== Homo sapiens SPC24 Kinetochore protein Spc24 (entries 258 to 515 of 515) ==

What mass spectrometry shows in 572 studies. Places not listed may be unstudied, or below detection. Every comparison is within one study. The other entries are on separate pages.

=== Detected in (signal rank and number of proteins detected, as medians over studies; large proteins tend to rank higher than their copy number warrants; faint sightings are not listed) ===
- LS1034 cells	no. 4100 of 7900 (1 study)
- RPMI-8226 cells	no. 3600 of 6200 (2 studies, 2500 to 4700)
- KURAMOCHI cells	no. 3300 of 5100 (1 study)
- telencephalic organoids	no. 3500 of 5900 (1 study)
- OV231 cells	no. 3900 of 7200 (1 study)
- colorectal cancer organoids	no. 3700 of 6400 (1 study)
- PNT1A cells	no. 3400 of 5300 (1 study)
- HPAC cells	no. 3600 of 6100 (1 study)
- THP-1 cells (Homo sapiens with Semliki Forest virus)	no. 3300 of 4900 (1 study)
- MEL202 R625G-DEG cells	no. 4100 of 7900 (1 study)
- melanoma	no. 4000 of 7300 (1 study)
- HPAF-II cells	no. 3300 of 4900 (1 study)
- cerebral organoids	no. 4000 of 7200 (2 studies, 3800 to 4200)
- A673 cells	no. 3800 of 6300 (1 study)
- dermal microvascular endothelial cells	no. 3900 of 6700 (2 studies, 3300 to 4400)
- SU.86.86 cells	no. 4200 of 7900 (1 study)
- stem cell-derived islets	no. 3300 of 4700 (1 study)
- embryonic stem cells	no. 4300 of 8100 (4 studies, 4000 to 5800)
- U-87 MG cells	no. 4200 of 7900 (2 studies, 3300 to 5200)
- mammary xenograft tumor (Homo sapiens with Mus musculus)	no. 4300 of 8100 (1 study)
- SW1463 cells	no. 4400 of 8600 (1 study)
- HT-29 cells	no. 4200 of 7500 (5 studies, 2200 to 4400)
- leukemic stem/progenitor cells	no. 4300 of 7800 (1 study)
- colon cancer cells	no. 3800 of 6100 (1 study)
- EBC-1 cells	no. 4100 of 7100 (1 study)
- prostate cancer cells	no. 4700 of 9600 (1 study)
- MEG-01 cells	no. 4200 of 7400 (1 study)
- BE(2)-C cells	no. 3600 of 5400 (2 studies, 2000 to 5100)
- T-ALL cells	no. 4200 of 7500 (1 study)
- HPNE cells	no. 3400 of 4900 (1 study)
- WM239A cells	no. 4100 of 7200 (1 study)
- renal proximal tubular epithelial cells	no. 4300 of 7500 (1 study)
- BT-549 cells	no. 4100 of 7000 (3 studies, 2500 to 4200)
- OE33 cells	no. 3600 of 5500 (1 study)
- renal proximal tubular epithelial cells (Homo sapiens with BK polyomavirus)	no. 4300 of 7500 (1 study)
- D283 Med cells	no. 4800 of 9600 (1 study)
- AML cells	no. 4000 of 6600 (1 study)
- UM-UC-3 cells	no. 3600 of 5200 (1 study)
- HFF-1 cells	no. 4000 of 6500 (2 studies, 2000 to 6000)
- DKFZ-BT40 cells	no. 3800 of 5600 (1 study)
- TEX cells	no. 4100 of 6800 (1 study)
- placenta barrier model	no. 4300 of 7200 (1 study)
- brain endothelial cells	no. 4700 of 8500 (1 study)
- HUVEC	no. 4700 of 8500 (3 studies, 3200 to 5600)
- Ishikawa cells	no. 4200 of 6800 (1 study)
- A549 cells (Homo sapiens with Human adenovirus C serotype 5)	no. 3800 of 5600 (1 study)
- pancreatic cancer cells	no. 4300 of 7000 (2 studies, 4000 to 4600)
- KBM-7 cells	no. 4500 of 7500 (1 study)
- colon organoids	no. 4500 of 7500 (1 study)
- medulloblastoma	no. 4600 of 7700 (2 studies, 3800 to 5300)
- Calu-3 cells (Homo sapiens with Severe acute respiratory syndrome coronavirus 2)	no. 4500 of 7500 (2 studies, 4200 to 4900)
- neurons	no. 4000 of 5800 (1 study)
- A549-hACE2 cells (Homo sapiens with Severe acute respiratory syndrome coronavirus 2)	no. 4300 of 6700 (1 study)
- CD34+ hematopoietic stem/progenitor cells	no. 4400 of 7000 (1 study)
- iPSC-derived microglia	no. 4200 of 6500 (1 study)
- aortic endothelial cells	no. 4900 of 8600 (1 study)
- osteosarcoma cells	no. 4500 of 7100 (1 study)
- urothelial cells (Homo sapiens with BK polyomavirus)	no. 4600 of 7500 (1 study)
- A549-hACE2 cells	no. 4400 of 6700 (1 study)
- NCI-H1568 cells	no. 4600 of 7200 (1 study)
- GSC456 glioblastoma stem cells	no. 4500 of 7000 (1 study)
- liver sinusoidal endothelial cells	no. 4500 of 6800 (1 study)
- cultured cancer cells	no. 5000 of 8300 (1 study)
- osteoblasts	no. 4700 of 7100 (1 study)
- bone marrow mesenchymal stem cells	no. 4700 of 7100 (1 study)
- giant cell tumor of bone cells	no. 4700 of 7000 (1 study)
- urothelial cells	no. 4800 of 7500 (1 study)
- cardiac organoids	no. 4500 of 6600 (1 study)
- MCF10A cells	no. 5100 of 8400 (2 studies, 4900 to 5400)
- cholangiocytes	no. 4900 of 7500 (1 study)
- iPSC-derived neuronal cells	no. 5100 of 7600 (1 study)
- iPSC-derived neural cells	no. 5300 of 8300 (1 study)
- embryoid bodies	no. 5000 of 7200 (1 study)
- medulloblastoma tumor	no. 5400 of 8300 (1 study)
- A549 cells (Homo sapiens with Influenza A virus)	no. 5500 of 8600 (3 studies, 3200 to 5900)
- ovarian tumor	no. 5800 of 8900 (1 study)
- kidney endothelial cells	no. 5800 of 8500 (1 study)
- iPSC-derived macrophages	no. 6200 of 9100 (1 study)
- PSN1 cells	no. 6200 of 8900 (1 study)
- LS180 cells	no. 6800 of 11000 (1 study)
- Merkel cell carcinoma xenograft tumor (Homo sapiens with Mus musculus)	no. 6800 of 11000 (1 study)

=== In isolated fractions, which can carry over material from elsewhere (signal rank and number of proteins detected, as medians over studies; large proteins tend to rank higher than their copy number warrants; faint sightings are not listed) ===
- MDS-L cells, nucleus	no. 230 of 2400 (1 study)
- BEAS-2B cells, nucleus	no. 680 of 3600 (1 study)
- MDA-MB-231 cells, membranes	no. 1200 of 4300 (1 study)
- MDA-MB-231 cells, cytosol	no. 1200 of 4200 (1 study)

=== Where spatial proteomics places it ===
- nucleus	U2OS cells, CFBE41o- cells
- cytosol (UniProt gives nucleus and chromosome)	NCI-H2009 cells, HEK293 cells, SGBS preadipocytes

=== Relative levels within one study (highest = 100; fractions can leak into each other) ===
- haematopoietic and lymphoid cancer cell lines 100, urinary tract cancer cells 64, thyroid cancer cells 63, bone cancer cell lines 55, down to pleura cancer cell lines 24
- HCC1937 cells 100, MDA-MB-468 cells 90, BT-549 cells 75, MDA-MB-231 cells 69, down to HCC2157 cells 41
- neural progenitor cells 100, induced pluripotent stem cells 36
- Caki-2 cells 100, A-498 cells 89, ECRF24 cells 56, ACHN cells 46, down to Caki-1 cells 35
- MDA-MB-415 cells 100, MCF7 cells 77, HCC1937 cells 63, T47D cells 44, down to BT-20 cells 5
- UT-7 cells 100, THP-1 cells 84, HEL92.1.7 cells 76, SKM-1 cells 72, down to ME-1 cells 14
- SH-4 cells 100, SK-MEL-1 cells 85, RPMI-7951 cells 67, G-361 cells 40, down to A375 cells 19
- COR-L24 cells 100, KYSE-270 cells 38, TT cells 32, SU.86.86 cells 29
- SNU-387 cells 100, PH5CH hepatocytes 77, HLE cells 47, SNU-182 cells 42, down to HepG2 cells 6
- K562 cells 100, NCI-H2030 cells 65, A431 cells 64, LPS141 cells 41, down to Jurkat cells 22
- MIA PaCa-2 cells 100, SW1990 cells 82, AsPC-1 cells 66, Panc 10.05 cells 56, down to PANC-1 cells 37
- HEK293 cells 100, U2OS cells 72, K562 cells 65, GAMG cells 43, down to LNCaP cells 2
- PH5CM-LTb1 cells 100, SNU-387 cells 97, PH5CH-LTm cells 95, PH5CH cells 75, down to HepG2 cells 6
- ES-2 cells 100, SK-OV-3 cells 78, A2780 cells 61, OVSAHO cells 56, down to JHOC-5 cells 33
- fractions of MDA-MB-231 cells: blebbisomes 100, small extracellular vesicles 79, motile vesicles 66, large extracellular vesicles 28

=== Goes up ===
- primary B cells isolated from human peripheral blood and cultured; EBV infection (4 days) vs uninfected: 12-fold (n=3)
- primary B cells isolated from human peripheral blood and cultured; EBV infection (7 days) vs uninfected: 15-fold (n=3)
- primary B cells isolated from human peripheral blood and cultured; EBV infection (14 days) vs uninfected: 12-fold (n=3)
- primary B cells isolated from human peripheral blood and cultured; EBV infection (28 days) vs uninfected: 15-fold (n=3)
- human bone marrow reticulocytes vs human circulating reticulocytes isolated from peripheral blood; bone marrow (immature) reticulocytes vs circulating reticulocytes: 3.1-fold (n=4)
- human Calu-3 cells; SARS-CoV-2 infection (24 h) vs mock: 1.7-fold (n=3)
- human iPSC-derived NGN2-induced glutamatergic neurons; differentiation time point 10 vs time point 1: 5.1-fold (n=2)
- H9 human embryonic stem cells differentiating into induced neurons by NGN2 induction; day 1 vs day 0 of neuronal differentiation: 1.9-fold (n=2)
- H9 human embryonic stem cells differentiating into induced neurons by NGN2 induction; day 2 vs day 0 of neuronal differentiation: 2.2-fold (n=2)
- H9 human embryonic stem cells differentiating into induced neurons by NGN2 induction; day 4 vs day 0 of neuronal differentiation: 2-fold (n=2)
- H9 human embryonic stem cells differentiating into induced neurons by NGN2 induction; day 6 vs day 0 of neuronal differentiation: 2.9-fold (n=2); this study has 4 more such comparisons
- human induced pluripotent stem cells 201B7 vs human dermal fibroblasts HDF1388 in culture; iPSC 201B7 vs parental dermal fibroblasts: 4.5-fold (n=3)
- small extracellular vesicles from the supernatant of human iPSC-derived astrocytes; JC polyomavirus infection (day 14) vs mock infection: 12-fold (n=4)
- small extracellular vesicles from the supernatant of human iPSC-derived astrocytes; JC polyomavirus infection (day 21) vs mock infection: quantified only in JCPyV D21 (n=4)
- small extracellular vesicles from the supernatant of human iPSC-derived astrocytes; JC polyomavirus infection (day 28) vs mock infection: quantified only in JCPyV D28 (n=4)
- human NGN3-inducible iPSC-derived neurons (NGN3m line) differentiated in culture; day 1 vs day 0 of doxycycline-induced NGN3 differentiation: 1.6-fold (n=3)
- human NGN3-inducible iPSC-derived neurons (NGN3m line) differentiated in culture; day 3 vs day 0 of doxycycline-induced NGN3 differentiation: 1.9-fold (n=3)
- human K029A melanoma cells; pitavastatin plus GGPP vs pitavastatin alone, in BRAF-inhibitor resistant cells: 1.7-fold (n=3)
- lysosomes isolated by Lyso-IP from human K562 CRISPRi cells (total lysosomal extract); MYLIP knockdown vs non-targeting control: 1.7-fold (n=3)
- lysosomes isolated by Lyso-IP from human K562 CRISPRi cells (total lysosomal extract); ATP6V1E1 knockdown vs non-targeting control: 1.5-fold (n=3)
- human KGN granulosa tumor cells; PUM2 siRNA vs non-targeting siRNA: 1.6-fold (n=3)
- early-stage non-small cell lung cancer tumours; squamous cell carcinoma vs adenocarcinoma: 1.4-fold (n=32)
- early-stage non-small cell lung cancer tumours; large cell carcinoma vs adenocarcinoma: 1.5-fold (n=22)
- early-stage non-small cell lung cancer tumours; large cell neuroendocrine carcinoma vs adenocarcinoma: 1.9-fold (n=10)
- human MDA-MB-231 breast cancer cells vs human MCF-10A breast epithelial cells; MDA-MB-231 triple-negative breast cancer cells vs non-tumorigenic MCF-10A cells: 9.5-fold (n=9)
- neural progenitor cells differentiated from human induced pluripotent stem cells vs human induced pluripotent stem cells; neural progenitor cells vs pluripotent stem cells: 2.4-fold (n=6)
- human OV231 ovarian cancer cells; wheldone (1 µM, 24 h) vs DMSO: 1.6-fold (n=3)
- laser-microdissected cells from formalin-fixed prostate tissue of a patient with signet ring cell carcinoma; signet ring carcinoma cells vs non-cancerous epithelial cells: quantified only in signet ring cells (n=3)
- human SW620 colorectal adenocarcinoma cells expressing HLA-A*03:01; chemotherapy vs DMSO: 2.1-fold (n=3)

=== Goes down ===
- human 1BR3-hTERT immortalized fibroblasts; 6 Gy irradiation (48 h) vs untreated, in PBRM1 knockout cells: 1.9-fold (n=2)
- human A375 melanoma cells; vemurafenib (24 h) vs untreated: 1.6-fold (n=3)
- human A375 melanoma cells; riboflavin-deficient vs 1 µM riboflavin medium, 144 h: 2.3-fold (n=5)
- human A375 melanoma cells; CR-1-31-B (10 nM, 36 h) vs DMSO: 2-fold (n=4)
- BRAF-inhibitor-resistant human A375R melanoma cells selected with PLX4032; CR-1-31-B (10 nM, 36 h) vs DMSO: 1.9-fold (n=4)
- human A549 cells; PR8 wild-type influenza A virus infection vs mock: 2-fold (n=6)
- human A549 cells; NS1 G184R vs NS1 G184 virus (dsRNA-binding mutant, F103/M106 background): 1.7-fold (n=6)
- human A549 lung adenocarcinoma cells; bleomycin (60 ug/mL, 72 h) vs DMSO control: 2.7-fold (n=5)
- human A549 lung carcinoma cells; cisplatin vs dimethylformamide vehicle: 2.4-fold (n=5)
- human A549 lung epithelial cells carrying an ISG15-promoter Renilla reporter (AIR cells); IFN-beta deltaS13 10x vs mock: 1.6-fold (n=3)
- human A549-ACE2 cells; tubercidin vs DMSO, SARS-CoV-2 infected: 2.6-fold (n=4)
- differentiated polarized monolayers of human ARPE-19 cells; LPS (24 h) vs untreated: 1.5-fold (n=3)
- primary human brain microvascular endothelial cells expanded in culture; 100 µM paraquat (24 h) vs untreated: 2.6-fold (n=3)
- human CD4+ T cells infected in vitro with wild-type HIV-1; tazemetostat vs DMSO, wild-type HIV-1 infection: 2-fold (n=6)
- differentiated epithelial cells of human colon organoids grown in vitro vs stem cells of human colon organoids grown in vitro; differentiated cells vs stem cells: 1.8-fold (n=3)
- 10-week cortical organoids differentiated from human induced pluripotent stem cells vs human induced pluripotent stem cells (UCLiOO017-A-1 line); cortical organoids (IDMA medium) vs undifferentiated iPSCs: 7.7-fold (n=3)
- cultured human cells (FamB set); Torin plus ATR inhibitor vs Torin alone: 1.5-fold (n=4)
- normal human dermal fibroblasts cultured in vitro; conversion into adipocyte-like cells vs non-converted fibroblasts: quantified only in Fibroblasts (n=6)
- embryoid bodies differentiated from human HS980 embryonic stem cells vs human HS980 embryonic stem cells; embryoid body differentiation vs undifferentiated stem cells: 1.3-fold (n=3)
- patient-derived GNS166 glioma stem cells cultured as adherent neural stem cell cultures; 5 µM FRB44 vs untreated: 2.1-fold (n=4)
- patient-derived GNS166 glioma stem cells cultured as adherent neural stem cell cultures; 5 µM FRB56 vs untreated: 2.2-fold (n=4)
- human GSC456 glioblastoma stem cells; YRDC knockdown vs control knockdown, both in high threonine medium: 2.2-fold (n=4)
- human HCCLM3 hepatocellular carcinoma cells; TGFB1 (10 ng/mL, 48 h) vs untreated: 1.8-fold (n=3)
- human HCT116 colorectal carcinoma cells; auranofin vs untreated control: 2.1-fold (n=3)
- human HCT116 cells with auxin-inducible degron-tagged UPF1; auxin-induced UPF1 depletion (24 h) vs DMSO: 1.6-fold (n=4)
- human HEK293 cells; MRPS27 knockout vs wild type: 1.7-fold (n=4)
- human HEK293 wild-type cells; hypoxia (1% O2, 1 week) vs normoxia (21% O2): 2.5-fold (n=3)
- human HEK293T cells; chronic heat stress 39 °C for 1 day vs 37 °C, Hsp90α knockout: 1.9-fold (n=3)
- human HEK293T cells; chronic heat stress 39 °C for 1 day vs 37 °C, Hsp90β knockout: 1.6-fold (n=3)
- human HEK293T cells; MG132 vs DMSO in cysteine-free medium: 1.7-fold (n=4)
- human HMC3 microglial cells; narciclasine (24 h) vs DMSO: 2.7-fold (n=3)
- human HMC3 microglial cells; Torin2 (24 h) vs DMSO: 1.8-fold (n=3)
- human HT29 colorectal cancer cells; PHD2 and GSTP1 double knockout vs control: 2.4-fold (n=3)
- human hTERT RPE-1 retinal pigment epithelial cells; ionizing radiation-induced senescence vs proliferating cells: 10-fold (n=4)
- NP-40-insoluble fraction of human IMR90 lung fibroblasts; replicative senescent vs proliferative: 1.8-fold (n=4)
- NP-40-insoluble fraction of human IMR90 lung fibroblasts; replicative senescent vs proliferative, both ATP-supplemented: 2.1-fold (n=4)
- NP-40-soluble fraction of human IMR90 lung fibroblasts; replicative senescent vs proliferative: 2.5-fold (n=4)
- NP-40-soluble fraction of human IMR90 lung fibroblasts; replicative senescent vs proliferative, both ATP-supplemented: 2.2-fold (n=4)
- total lysate of human IMR90 lung fibroblasts; replicative senescent vs proliferative: 2.6-fold (n=4)
- proliferative early-passage human IMR90 lung fibroblasts; Inflachromene (5 days) vs untreated: quantified only in untreated (n=3)
- proliferative early-passage human IMR90 lung fibroblasts; serum starvation (0.01% FBS, 1 day) vs complete medium: 7.5-fold (n=3)
- proliferative early-passage human IMR90 lung fibroblasts; hydrogen peroxide (2 h, lysed 24 h later) vs untreated: 1.6-fold (n=3)
- human IMR90 lung fibroblasts; replicative senescence vs proliferative cells: 1.7-fold (n=4)
- human IMR90 lung fibroblasts; replicative senescence vs proliferative: 1.5-fold (n=4)
- human IMR90 lung fibroblasts; replicative senescence vs proliferative, both treated with 8 uM Bortezomib for 4 h: 1.6-fold (n=4)
- induced hepatocytes differentiated from human iPSCs in culture vs human induced pluripotent stem cells; induced hepatocytes vs iPSCs, both control: quantified only in iPSC control (n=5)
- human hiPSC-derived Ngn2-induced neurons vs human hiPSCs; Ngn2-induced neurons (18 days) vs hiPSCs: 19-fold (n=2)
- human iPSC-derived cells carrying doxycycline-inducible NGN2, cultured feeder-free; day 7 of neuronal induction vs undifferentiated iPSCs: 7.5-fold (n=3)
- human iPSC-derived cells carrying doxycycline-inducible NGN2, cultured feeder-free; day 14 of neuronal induction vs undifferentiated iPSCs: 2.2-fold (n=3)
- human iPSC-derived cardiomyocytes; day 60 vs day 5 of maturation, wild type: 6.6-fold (n=3)
- human iPSC-derived cardiomyocytes; day 60 vs day 5 of maturation, cTnC D65A mutant: 4-fold (n=3)
- human KOLF2.1J iPSCs differentiated into neurons in culture; day 7 of neuronal differentiation vs undifferentiated iPSCs: quantified only in day 0 (n=5)
- human KOLF2.1J iPSCs differentiated into neurons in culture; day 14 of neuronal differentiation vs undifferentiated iPSCs: quantified only in day 0 (n=5)
- human KOLF2.1J iPSCs differentiated into neurons in culture; day 28 of neuronal differentiation vs undifferentiated iPSCs: quantified only in day 0 (n=5)
- human NGN3-inducible iPSC-derived neurons (NGN3m line) differentiated in culture; day 5 vs day 3 of doxycycline-induced NGN3 differentiation: 2.5-fold (n=3)
- human Ff-I01 iPSCs differentiated into hepatocyte-like cells in 2D culture; day 4 of differentiation vs day 0 iPSCs: 2.5-fold (n=2)
- human Ff-I01 iPSCs differentiated into hepatocyte-like cells in 2D culture; day 7 of differentiation vs day 0 iPSCs: 3.9-fold (n=3)
- human Ff-I01 iPSCs differentiated into hepatocyte-like cells in 2D culture; day 9 of differentiation vs day 0 iPSCs: 2.9-fold (n=3)
- human Ff-I01 iPSCs differentiated into hepatocyte-like cells in 2D culture; day 11 of differentiation vs day 0 iPSCs: 4-fold (n=3); this study has 3 more such comparisons
- human jejunal enteroids derived from adult stem cells; basal-out suspension culture vs Matrigel culture, both in differentiation medium for 6 days: 3.1-fold (n=4)
- human jejunal enteroids derived from adult stem cells; apical-out suspension culture vs Matrigel culture, both in differentiation medium for 6 days: quantified only in Matrigel enteroids (n=4)
- human K029A melanoma cells; pitavastatin (24 h) vs DMSO, in BRAF-inhibitor resistant cells: 1.3-fold (n=3)
- chronically BRAF-inhibitor adapted human K029A melanoma cells; pitavastatin (24 h) vs DMSO, in LacZ-expressing cells: 1.3-fold (n=3)
- human K562 cells with SNORD98 gene inactivated; PMA vs untreated, in SNORD98-inactivated cells: 1.7-fold (n=4)
- human K562 cells with SNORD91A gene inactivated; PMA vs untreated, in SNORD91A-inactivated cells: 3-fold (n=4)
- primary human kidney proximal tubular epithelial cells (hTECs) expanded in culture; TGF-β for 48 h (samples labelled tgfb_1ug) vs untreated: 1.4-fold (n=3)
- primary human kidney proximal tubular epithelial cells (hTECs) expanded in culture; TGF-β for 48 h (samples labelled tgfb_2ug) vs untreated: 1.3-fold (n=3)
- immortalized human KM155C25 skeletal muscle satellite cells; differentiation day 1 (24 h) vs proliferating myoblasts (day -1): 1.4-fold (n=3)
- immortalized human KM155C25 skeletal muscle satellite cells; differentiation day 2 (48 h) vs proliferating myoblasts (day -1): 2.1-fold (n=3)
- immortalized human KM155C25 skeletal muscle satellite cells; differentiation day 3 (72 h) vs proliferating myoblasts (day -1): 2.7-fold (n=3)
- immortalized human KM155C25 skeletal muscle satellite cells; differentiation day 4 (96 h) vs proliferating myoblasts (day -1): 3.2-fold (n=3)
- human LNCaP cells grown in charcoal-stripped serum medium; 10 nM R1881 vs ethanol vehicle: quantified only in vehicle (n=3)
- human LNCaP cells; compound T (48 h) vs DMSO: 1.6-fold (n=3)
- human MCF-7 breast cancer cells; FGF4 (24 h) vs control: 1.9-fold (n=3)
- human MCF7 breast cancer cells; tamoxifen-resistant (TAMR) vs parental, both serum-starved and unstimulated: 2.4-fold (n=3)
- human MDA-MB-231 breast cancer cells; palbociclib (7 days) vs DMSO, in serum-containing medium: 3.9-fold (n=2)
- human MDA-MB-231 breast cancer cells; palbociclib (7 days) vs DMSO, serum-free medium for the last 24 h: 3.7-fold (n=3)
- serum-free culture medium of human MDA-MB-231 breast cancer cells; palbociclib (7 days) vs DMSO: 1.6-fold (n=3)
- Mel-167 circulating melanoma tumor cell line with doxycycline-inducible CTTN shRNA; doxycycline-induced CTTN knockdown vs uninduced: 2.2-fold (n=3)
- human MIA PaCa-2 pancreatic cancer cells; JPH203 vs untreated: 1.4-fold (n=3)
- human MM.1S multiple myeloma cells; palbociclib (24 h) vs DMSO: 1.4-fold (n=2)
- human MM.1S multiple myeloma cells; YKL-06-102 (24 h) vs DMSO: 1.4-fold (n=2)
- human MM.1S multiple myeloma cells; E14 (1 µM, 18 h) vs DMSO: 1.8-fold (n=4)
- human NCI-H1944 lung adenocarcinoma cells; IFN-γ (48 h) vs no IFN-γ, both with PTP4A1 siRNA: 1.4-fold (n=3)
- human OMM2.5 uveal melanoma cells expressing Cas9 with a doxycycline-inducible CDS2 sgRNA; doxycycline-induced CDS2 knockout vs DMSO vehicle: 2.6-fold (n=3)
- human high-grade serous ovarian cancer cells; BCL2 inhibitor (72 h) vs DMSO: 2-fold (n=3)
- human high-grade serous ovarian cancer cells; MEK inhibitor (72 h) vs DMSO: 1.8-fold (n=3)
- human PANC-1 pancreatic cancer cells; RMC-7977 (168 h) vs DMSO: 1.6-fold (n=3)
- human pancreatic ductal adenocarcinoma cells; sotorasib (5 days) vs DMSO: 1.7-fold (n=3)
- pancreatic cells differentiated in vitro from human embryonic stem cell line HUES8; day 59 duct-like organoids vs day 13 pancreatic progenitors: 3.5-fold (n=3)
- human PC3 cells; compound T (48 h) vs DMSO: 2.8-fold (n=3)
- human PC-3 prostate cancer cells; β-boswellic acid (50 µM, 48 h) vs untreated: 2.9-fold (n=3)
- human ReNcell neural stem cells differentiated into neurons; day 3 vs day 0 of neuronal induction, 2D culture: 2.9-fold (n=2)
- human ReNcell neural stem cells differentiated into neurons; day 8 vs day 0 of neuronal induction, 2D culture: 5.5-fold (n=2)
- human ReNcell neural stem cells differentiated into neurons; day 18 vs day 0 of neuronal induction, 2D culture: 2.1-fold (n=2)
- human ReNcell neural stem cells differentiated into neurons; day 3 vs day 0 of neuronal induction, 3D culture: 1.7-fold (n=2); this study has 2 more such comparisons
- human SH-SY5Y neuroblastoma cells; retinoic acid (7 days) vs vehicle: quantified only in vehicle 7 d (n=3)
- human SH-SY5Y neuroblastoma cells; FT671 vs DMSO, undifferentiated: 1.9-fold (n=3)
- human SH-SY5Y neuroblastoma cells; retinoic acid in 10% FBS for 6 days vs undifferentiated: 1.7-fold (n=3)
- human SH-SY5Y neuroblastoma cells; retinoic acid then retinoic acid plus TPA in 10% FBS for 6 days vs undifferentiated: 2.6-fold (n=3)
- human SH-SY5Y neuroblastoma cells; differentiation for 10 days vs undifferentiated, wild type: 7.1-fold (n=3)
- human SKBR3 cells; 10-fold excess cysteine vs complete medium (24 h): 1.8-fold (n=3)
- human SK-HEP-1 hepatocellular carcinoma cells; 3D culture vs 2D culture: 1.7-fold (n=4)
- human SK-MEL-2 melanoma cells; CDS2 knockout vs control sgRNA: 1.5-fold (n=4)
- human SKOV3-IP1 ovarian cancer cells; 500 nM decitabine vs untreated: 2.7-fold (n=3)
- patient-derived SU-DIPGXIII diffuse midline glioma cells; FB23-2 (8 µM, 24 h) vs DMSO: quantified only in DMSO control (n=3)
- human SW1222 colorectal cancer cells; hypoxia vs normoxia, both at pH 6.4: 3.5-fold (n=3)
- human SW620 colorectal adenocarcinoma cells vs human SW480 colorectal adenocarcinoma cells; SW620 vs SW480 cells: 1.5-fold (n=3)
- human SW620 colorectal adenocarcinoma cells; Pladienolide B (1.5 nM, 48 h) vs untreated: 1.5-fold (n=3)
- intact dorsal forebrain-enriched telencephalic organoids grown from human H9 embryonic stem cells; day 90 vs day 60: 1.3-fold (n=3)
- human U2OS osteosarcoma cells; Nutlin-3a (24 h) vs DMSO, in RFX7 knock-out cells: 1.7-fold (n=10)
- human UM-Chor1 chordoma cells expressing Cas9; TBXT-inhibiting DARPin D4 vs control DARPin E3_5, both with non-targeting sgRNA: quantified only in control (n=3)
- human VCaP prostate cancer cells after 2 days in hormone-deprived medium; 1 nM R1881 for 28 h vs DMSO: 2-fold (n=3)
- human VL-17A cells (HepG2 derivative overexpressing alcohol dehydrogenase and CYP2E1); 100 mM ethanol for 48 h vs untreated: 2.7-fold (n=5)
- human WaGa Merkel cell carcinoma cells; TA shRNA knockdown vs no knockdown, both with doxycycline for 9 days: quantified only in control (n=3)
- human WI-38 fibroblast cells; aging vs control: 5.8-fold

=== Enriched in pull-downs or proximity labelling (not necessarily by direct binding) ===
- anti-GFP pull-downs from human HEK293T cells transiently expressing GFP-fusion proteins; GFP-TRIB2 pull-down vs GFP alone: 2.9-fold (n=3)
- pull-downs from a mixed lysate of human Jurkat, MCF-7, MV4-11 and SK-N-BE2 cells; DDR1 pY484 phosphopeptide pull-down vs blocked beads: 2.3-fold (n=14, technical repeats)
- nuclear extract pull-downs from human MV4-11 cells expressing doxycycline-induced Menin-GFP; Menin-GFP pull-down vs control agarose beads, VTP-50469 treated cells: quantified only in VTP Menin-GFP (n=3)

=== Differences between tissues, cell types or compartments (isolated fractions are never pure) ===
- Homo sapiens; immortalized HCMEC/D3 cells vs primary HBMVEC: 1.7-fold higher (n=3)
- Homo sapiens; HepG2 cells vs PH5CH hepatocytes: 13-fold lower (n=3)
- human neural stem cells; nucleus vs whole cell input: 1.7-fold lower (n=4)
- human neural stem cells; nucleus vs cytosol: 1.8-fold lower (n=4)
- Homo sapiens; hSYN1::dTomato+ neurons vs SOX2::EGFP+ progenitors at day 40: 3-fold lower (n=3)
- Homo sapiens; hSYN1::dTomato+ neurons vs SOX2::EGFP+ progenitors at day 60: 1.8-fold lower (n=3)
- Homo sapiens; hSYN1::dTomato+ neurons vs SOX2::EGFP+ progenitors at day 90: 2.5-fold lower (n=3)
- Homo sapiens; hSYN1::dTomato+ neurons vs SOX2::EGFP+ progenitors at day 120: 3.1-fold lower (n=3)